Title: Bos taurus SDHD, Succinate dehydrogenase [ubiquinone] cytochrome b small subunit, mitochondrial [Q95123]

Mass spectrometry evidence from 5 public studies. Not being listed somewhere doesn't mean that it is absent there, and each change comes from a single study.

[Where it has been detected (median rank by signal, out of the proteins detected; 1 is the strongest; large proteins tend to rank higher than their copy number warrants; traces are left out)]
* kidney: no. 1800 of 5200 (1 study)
* sperm: no. 1100 of 2000 (2 studies, 600 to 1700)
* arcuate nucleus: no. 2600 of 4300 (1 study)

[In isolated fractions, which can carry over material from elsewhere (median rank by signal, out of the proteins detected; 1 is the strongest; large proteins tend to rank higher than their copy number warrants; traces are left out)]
* heart, mitochondria: no. 260 of 3500 (1 study)